Glycolipid 2-alpha-mannosyltransferase 1 (MNT1), Candida albicans

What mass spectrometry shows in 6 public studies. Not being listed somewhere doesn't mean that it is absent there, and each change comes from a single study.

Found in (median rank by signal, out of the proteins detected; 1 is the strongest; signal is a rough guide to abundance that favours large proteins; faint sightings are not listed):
- cultured cells [#250 of 3600 (3 studies, 230 to 340)]
- bone marrow-derived macrophages (Mus musculus with Candida albicans) [#850 of 9300 (1 study)]

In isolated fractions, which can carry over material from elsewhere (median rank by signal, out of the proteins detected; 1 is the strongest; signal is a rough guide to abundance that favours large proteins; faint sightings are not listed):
- cultured cells, mitochondria [#140 of 2000 (1 study)]
- biofilm, extracellular vesicles [#77 of 400 (1 study)]